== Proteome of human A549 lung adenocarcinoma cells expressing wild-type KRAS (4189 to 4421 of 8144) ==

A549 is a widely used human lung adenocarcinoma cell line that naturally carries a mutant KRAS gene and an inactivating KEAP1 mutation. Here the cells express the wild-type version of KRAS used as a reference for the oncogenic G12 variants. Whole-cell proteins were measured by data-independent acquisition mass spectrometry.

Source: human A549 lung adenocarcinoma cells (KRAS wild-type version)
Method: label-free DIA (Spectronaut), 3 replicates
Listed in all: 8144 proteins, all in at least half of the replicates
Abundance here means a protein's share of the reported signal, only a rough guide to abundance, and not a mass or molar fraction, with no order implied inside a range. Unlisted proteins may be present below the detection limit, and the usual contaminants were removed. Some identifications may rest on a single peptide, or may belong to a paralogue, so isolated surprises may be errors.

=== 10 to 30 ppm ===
AARS2 Alanine--tRNA ligase, mitochondrial
ACAD11 Acyl-CoA dehydrogenase family member 11
ACIN1 Apoptotic chromatin condensation inducer in the nucleus
ADGRE5 Adhesion G protein-coupled receptor E5
ADNP Activity-dependent neuroprotector homeobox protein
AHCYL2 Adenosylhomocysteinase 3
AKAP2
ALDH1A3 Retinaldehyde dehydrogenase 3
ALDH1L2 Mitochondrial 10-formyltetrahydrofolate dehydrogenase
ALKBH6 Probable RNA/DNA demethylase ALKBH6
ANKRD28 Serine/threonine-protein phosphatase 6 regulatory ankyrin repeat subunit A
ANXA8L1 Annexin A8-like protein 1
AP4E1 AP-4 complex subunit epsilon-1
AP4M1 AP-4 complex subunit mu-1
ARHGAP35 Rho GTPase-activating protein 35
ARHGEF40 Rho guanine nucleotide exchange factor 40
ARIH2 E3 ubiquitin-protein ligase ARIH2
ARMC6 Armadillo repeat-containing protein 6
ARMC9 LisH domain-containing protein ARMC9
ARSA Arylsulfatase A
ASAP1 Arf-GAP with SH3 domain, ANK repeat and PH domain-containing protein 1
ASS1 Argininosuccinate synthase
BANF1 Barrier-to-autointegration factor
BAZ1A Bromodomain adjacent to zinc finger domain protein 1A
BCAS2 Pre-mRNA-splicing factor SPF27
BCKDHA 2-oxoisovalerate dehydrogenase subunit alpha, mitochondrial
BCKDHB 2-oxoisovalerate dehydrogenase subunit beta, mitochondrial
BRAP BRCA1-associated protein
C12orf57 Protein C10
C8orf82 UPF0598 protein C8orf82
CACNA2D1 Voltage-dependent calcium channel subunit alpha-2/delta-1
CAPN7 Calpain-7
CDCA2 Cell division cycle-associated protein 2
CDKN2C Cyclin-dependent kinase 4 inhibitor C
CHCHD1 Small ribosomal subunit protein mS37
CHTOP Chromatin target of PRMT1 protein
CLN6 Ceroid-lipofuscinosis neuronal protein 6
CNOT8 CCR4-NOT transcription complex subunit 8
COMMD10 COMM domain-containing protein 10
COQ5 2-methoxy-6-polyprenyl-1,4-benzoquinol methylase, mitochondrial
COX15 Heme A synthase COX15
CUX1
CWC22 Pre-mRNA-splicing factor CWC22 homolog
CYTH3 Cytohesin-3
DCAF13 DDB1- and CUL4-associated factor 13
DHRS7B Dehydrogenase/reductase SDR family member 7B
DHTKD1 2-oxoadipate dehydrogenase complex component E1
DHX33 ATP-dependent RNA helicase DHX33
DIAPH3 Protein diaphanous homolog 3
DMXL2 DmX-like protein 2
DNAJB14 DnaJ homolog subfamily B member 14
DNASE2 Deoxyribonuclease-2-alpha
DNTTIP2 Deoxynucleotidyltransferase terminal-interacting protein 2
DYNC2I2 Cytoplasmic dynein 2 intermediate chain 2
DYNLT1 Dynein light chain Tctex-type 1
ELP5 Elongator complex protein 5
EOGT EGF domain-specific O-linked N-acetylglucosamine transferase
EPHA5 Ephrin type-A receptor 5
EPHB4 Ephrin type-B receptor 4
ERF ETS domain-containing transcription factor ERF
ERGIC2 Endoplasmic reticulum-Golgi intermediate compartment protein 2
EXOC6B Exocyst complex component 6B
EXOG Nuclease EXOG, mitochondrial
EXOSC1 Exosome complex component CSL4
FAM3A Protein FAM3A
FAM83G Protein FAM83G
FNDC3A Fibronectin type-III domain-containing protein 3A
FTL Ferritin light chain
FUCA2 Plasma alpha-L-fucosidase
FUNDC2 FUN14 domain-containing protein 2
FUT8 Alpha-(1,6)-fucosyltransferase
GABPB1 GA-binding protein subunit beta-1
GATD1 Glutamine amidotransferase-like class 1 domain-containing protein 1
GCC2 GRIP and coiled-coil domain-containing protein 2
GGA2 ADP-ribosylation factor-binding protein GGA2
GGA3 ADP-ribosylation factor-binding protein GGA3
GOLGA1 Golgin subfamily A member 1
GSTM2 Glutathione S-transferase Mu 2
GTF2H3 General transcription factor IIH subunit 3
HAUS5 HAUS augmin-like complex subunit 5
HCFC2 Host cell factor 2
HDHD3 Haloacid dehalogenase-like hydrolase domain-containing protein 3
HEBP2 Heme-binding protein 2
HERC2 E3 ubiquitin-protein ligase HERC2
HMGA1 High mobility group protein HMG-I/HMG-Y
HNRNPH3 Heterogeneous nuclear ribonucleoprotein H3
HRAS GTPase HRas
HSD17B8 (3R)-3-hydroxyacyl-CoA dehydrogenase
HSPA12A Heat shock 70 kDa protein 12A
IBA57 Iron-sulfur cluster assembly factor IBA57, mitochondrial
IFRD2 Interferon-related developmental regulator 2
IKBKG NF-kappa-B essential modulator
IMPACT Protein IMPACT
INTS10 Integrator complex subunit 10
ITSN1 Intersectin-1
KTI12 Protein KTI12 homolog
LSM14B Protein LSM14 homolog B
LSM8 U6 snRNA-associated Sm-like protein LSm8
MAEA E3 ubiquitin-protein transferase MAEA
MAP3K2 Mitogen-activated protein kinase kinase kinase 2
MAPKAPK2 MAP kinase-activated protein kinase 2
MASTL Serine/threonine-protein kinase greatwall
MCCC1 Methylcrotonoyl-CoA carboxylase subunit alpha, mitochondrial
MDP1 Magnesium-dependent phosphatase 1
MED23 Mediator of RNA polymerase II transcription subunit 23
MICAL1 [F-actin]-monooxygenase MICAL1
MOSPD2 Motile sperm domain-containing protein 2
MPI Mannose-6-phosphate isomerase
MSMO1 Methylsterol monooxygenase 1
MTM1 Myotubularin
MTRR Methionine synthase reductase
MTUS1 Microtubule-associated tumor suppressor 1
MTX3 Metaxin-3
N6AMT1
NAA30 N-alpha-acetyltransferase 30
NCBP2 Nuclear cap-binding protein subunit 2
NDC1 Nucleoporin NDC1
NDE1 Nuclear distribution protein nudE homolog 1
NDUFAF3 NADH dehydrogenase [ubiquinone] 1 alpha subcomplex assembly factor 3
NDUFS4 NADH dehydrogenase [ubiquinone] iron-sulfur protein 4, mitochondrial
NECAP1 Adaptin ear-binding coat-associated protein 1
NENF Neudesin
NEPRO Nucleolus and neural progenitor protein
NMNAT1 Nicotinamide/nicotinic acid mononucleotide adenylyltransferase 1
NRDE2 Nuclear exosome regulator NRDE2
NRP1 Neuropilin-1
NSMCE1 Non-structural maintenance of chromosomes element 1 homolog
NUF2 Kinetochore protein Nuf2
OPLAH 5-oxoprolinase
PANK1 Pantothenate kinase 1
PARL Presenilin-associated rhomboid-like protein, mitochondrial
PCNP PEST proteolytic signal-containing nuclear protein
PCYT2 Ethanolamine-phosphate cytidylyltransferase
PDSS2 All trans-polyprenyl-diphosphate synthase PDSS2
PEDS1 Plasmanylethanolamine desaturase 1
PEX19 Peroxisomal biogenesis factor 19
PGGT1B Geranylgeranyl transferase type-1 subunit beta
PI4KA Phosphatidylinositol 4-kinase alpha
PIK3AP1 Phosphoinositide 3-kinase adapter protein 1
PKMYT1 Membrane-associated tyrosine- and threonine-specific cdc2-inhibitory kinase
PLPP2 Phospholipid phosphatase 2
POLDIP3 Polymerase delta-interacting protein 3
POLR3E DNA-directed RNA polymerase III subunit RPC5
PPP1R12C Protein phosphatase 1 regulatory subunit 12C
PPP1R14B Protein phosphatase 1 regulatory subunit 14B
PPP2R5A Serine/threonine-protein phosphatase 2A 56 kDa regulatory subunit alpha isoform
PRMT7 Protein arginine N-methyltransferase 7
PRPF4B
PTPMT1 Phosphatidylglycerophosphatase and protein-tyrosine phosphatase 1
RAD54B DNA repair and recombination protein RAD54B
RAD9A Cell cycle checkpoint control protein RAD9A
RARS2 Probable arginine--tRNA ligase, mitochondrial
RBBP8 DNA endonuclease RBBP8
RBFOX2 RNA binding protein fox-1 homolog 2
RBM19 Probable RNA-binding protein 19
RBM34 RNA-binding protein 34
RBM47 RNA-binding protein 47
RNF123 E3 ubiquitin-protein ligase RNF123
RNF14 E3 ubiquitin-protein ligase RNF14
RNF170 E3 ubiquitin-protein ligase RNF170
RP2 Protein XRP2
RPAP1 RNA polymerase II-associated protein 1
RPL26L1 Ribosomal protein uL24-like
RPP21 Ribonuclease P protein subunit p21
RRP7A Ribosomal RNA-processing protein 7 homolog A
RTL8C
RWDD4 RWD domain-containing protein 4
SCFD2 Sec1 family domain-containing protein 2
SERINC1 Serine incorporator 1
SH3GLB2 Endophilin-B2
SHPK Sedoheptulokinase
SLC25A20 Mitochondrial carnitine/acylcarnitine carrier protein
SLC25A46 Mitochondrial outer membrane protein SLC25A46
SLC26A2 Sulfate transporter
SLC30A5 Proton-coupled zinc antiporter SLC30A5
SLC35A4
SLC39A11 Zinc transporter ZIP11
SMAD4 Mothers against decapentaplegic homolog 4
SMG6 Telomerase-binding protein EST1A
SNAP29 Synaptosomal-associated protein 29
SOGA1
SPG7 Mitochondrial inner membrane m-AAA protease component paraplegin
SRSF10 Serine/arginine-rich splicing factor 10
SSH3 Protein phosphatase Slingshot homolog 3
STX10 Syntaxin-10
STX16 Syntaxin-16
SUGP1 SURP and G-patch domain-containing protein 1
SUPT7L STAGA complex 65 subunit gamma
SYNGR1 Synaptogyrin-1
TAF7 Transcription initiation factor TFIID subunit 7
TAMM41 Phosphatidate cytidylyltransferase, mitochondrial
TBC1D4 TBC1 domain family member 4
TBL3 Transducin beta-like protein 3
TFAM Transcription factor A, mitochondrial
TFCP2 Alpha-globin transcription factor CP2
THYN1 Thymocyte nuclear protein 1
TM4SF18 Transmembrane 4 L6 family member 18
TMBIM1 Protein lifeguard 3
TMEM128 Transmembrane protein 128
TMEM50A Transmembrane protein 50A
TNIP1 TNFAIP3-interacting protein 1
TOE1 Target of EGR1 protein 1
TOM1L2 TOM1-like protein 2
TPBG Trophoblast glycoprotein
TRABD TraB domain-containing protein
TRAPPC11 Trafficking protein particle complex subunit 11
TRAPPC8 Trafficking protein particle complex subunit 8
TRIOBP TRIO and F-actin-binding protein
TRIR Telomerase RNA component interacting RNase
TRRAP Transformation/transcription domain-associated protein
TRUB2 Pseudouridylate synthase TRUB2, mitochondrial
TSC2 Tuberin
TSPYL5 Testis-specific Y-encoded-like protein 5
TXLNG Gamma-taxilin
UBE2T Ubiquitin-conjugating enzyme E2 T
UBL7 Ubiquitin-like protein 7
UBR2 E3 ubiquitin-protein ligase UBR2
UGT1A7 UDP-glucuronosyltransferase 1A7
UQCRH Cytochrome b-c1 complex subunit 6, mitochondrial
USP32 Ubiquitin carboxyl-terminal hydrolase 32
UTP6 U3 small nucleolar RNA-associated protein 6 homolog
VANGL1 Vang-like protein 1
WASHC2C WASH complex subunit 2C
WDR20 WD repeat-containing protein 20
WDR75 WD repeat-containing protein 75
WDR91 WD repeat-containing protein 91
WWC1 Protein KIBRA
XPO4 Exportin-4
XYLB Xylulose kinase
ZC3H11A Zinc finger CCCH domain-containing protein 11A
ZC3H7A Zinc finger CCCH domain-containing protein 7A
ZFAND6 AN1-type zinc finger protein 6
ZFP91 E3 ubiquitin-protein ligase ZFP91